== myhz2, Myosin, heavy polypeptide 2, fast muscle specific isoform X1, Danio rerio [Q6IQX1] ==

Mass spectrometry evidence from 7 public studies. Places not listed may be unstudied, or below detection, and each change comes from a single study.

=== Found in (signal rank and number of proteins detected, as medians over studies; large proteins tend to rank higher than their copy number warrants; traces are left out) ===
larva  no. 53 of 1300 (1 study)
larval trunk  no. 300 of 5700 (1 study)
eye  no. 630 of 1700 (2 studies, 280 to 990)
atrium  no. 1700 of 5300 (1 study)
endothelial cells  no. 1100 of 2000 (1 study)

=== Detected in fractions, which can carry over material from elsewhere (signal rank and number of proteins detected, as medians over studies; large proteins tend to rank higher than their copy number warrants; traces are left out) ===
skeletal muscle, mitochondria  no. 130 of 1100 (1 study)